**ohrR – Organic hydroperoxide resistance transcriptional regulator in Bacillus subtilis**

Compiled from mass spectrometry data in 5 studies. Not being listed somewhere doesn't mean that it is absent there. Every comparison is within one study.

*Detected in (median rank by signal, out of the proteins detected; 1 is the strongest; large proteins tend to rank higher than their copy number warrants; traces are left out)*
cultured cells [#1000 of 1700 (3 studies, 780 to 1100)]
spores [#1200 of 1800 (1 study)]

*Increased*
30 min at 54 °C vs before heat shock, wild type, in Bacillus subtilis cultures grown in LB medium at 37 °C: quantified only in WT 30 min (n=3)
ymcA deletion vs wild type, late exponential phase, in Bacillus subtilis 168 cells grown in LB: 1.6x (n=4)
ymcA deletion vs (p)ppGpp0 parent, late exponential phase, in Bacillus subtilis 168 cells grown in LB: 1.5x (n=4)
32 h vs 8 h of biofilm growth, in pellicle biofilm of Bacillus subtilis NCIB 3610: 1.6x (n=3)